Title: RTN3 Reticulon, Macaca fascicularis

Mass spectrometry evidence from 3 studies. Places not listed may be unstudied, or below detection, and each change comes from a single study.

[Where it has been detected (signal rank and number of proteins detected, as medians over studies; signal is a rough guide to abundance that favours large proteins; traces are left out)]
cerebral cortex | #170 of 5300 (1 study)
spinal cord | #400 of 5200 (1 study)
liver | #660 of 4300 (1 study)

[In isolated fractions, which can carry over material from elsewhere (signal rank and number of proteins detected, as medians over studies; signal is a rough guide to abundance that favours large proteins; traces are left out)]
cerebral cortex, synaptosomes | #540 of 7900 (1 study)